**TCDM_06623, Flap endonuclease 1 in Trypanosoma cruzi**

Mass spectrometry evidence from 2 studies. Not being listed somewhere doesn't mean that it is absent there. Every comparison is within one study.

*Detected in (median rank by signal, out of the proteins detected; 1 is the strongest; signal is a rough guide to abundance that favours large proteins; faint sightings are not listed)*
* cultured cells; #2400 of 3700 (1 study)

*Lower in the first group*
* metacyclic trypomastigotes vs epimastigotes, in Trypanosoma cruzi Sylvio X10 metacyclic trypomastigotes purified from culture vs Trypanosoma cruzi Sylvio X10 epimastigotes from axenic culture: 3.7x (n=4)
* amastigotes vs epimastigotes, in Trypanosoma cruzi Sylvio X10 amastigotes purified from infected H9-C2 cardiomyocyte cultures vs Trypanosoma cruzi Sylvio X10 epimastigotes from axenic culture: 2.2x (n=4)
* cell-derived trypomastigotes vs epimastigotes, in Trypanosoma cruzi Sylvio X10 cell culture-derived trypomastigotes from infected H9-C2 cardiomyocyte cultures vs Trypanosoma cruzi Sylvio X10 epimastigotes from axenic culture: 2.3x (n=4)